**Metabolites detected in parental human A375 melanoma cells by positive-mode LC-MS**

A375 is a human melanoma cell line with the BRAF V600E mutation. These untreated parental cells were extracted with a cold methanol, acetonitrile and water mixture. The extracts were analysed by reverse-phase liquid chromatography and high-resolution mass spectrometry in positive ion mode, which favours amino acids, acylcarnitines, amines and nucleosides.

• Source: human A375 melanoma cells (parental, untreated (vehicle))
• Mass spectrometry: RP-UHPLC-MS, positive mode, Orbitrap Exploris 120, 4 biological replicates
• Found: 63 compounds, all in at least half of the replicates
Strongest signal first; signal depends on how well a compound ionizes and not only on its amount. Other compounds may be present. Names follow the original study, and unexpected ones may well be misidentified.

Creatine; Tryptophan; Leucine or Isoleucine; Choline; Valine; CAR 2:0; Glutamic acid; Carnitine; Proline; Phenylalanine; Sphingosine; Tyrosine.
CAR 3:0; Alanine; Threonine; Methionine sulfoxide; Spermine; CAR 14:0; CAR 4:0; Glutamine; 5'-Methylthioadenosine; Arginine; Methionine; Spermidine.
Acetylcholine; NAD+; Lysine; AMP; Nicotinamide; CAR 16:0; Cysteinylglycine; CAR 16:1; 2-Aminomuconic acid; 3-Methyleneoxindole; Aspartic acid; dAMP.
Indole-3-acetic acid; Putrescine; Taurine; Adenosine; Creatinine; Indolepyruvic acid; CMP; S-Adenosylmethionine; N-Acetylornithine; Glutathione disulfide; Pyridoxal; CAR 18:1.
Homocarnosine; gamma-Glutamylcysteine; Cadaverine; Pyridoxamine 5'-phosphate; GMP; Adenine; Indole-3-acetaldehyde; 6-Phosphogluconolactone; Cysteine; Asparagine; Citrulline; Cytosine.
Cytidine; Guanine; Folic acid.

Creatine, essential amino acids (tryptophan, leucine or isoleucine, valine) and choline give the strongest signals. Acetylcarnitine and free carnitine are also prominent. Many of the amino acids are supplied by the culture medium.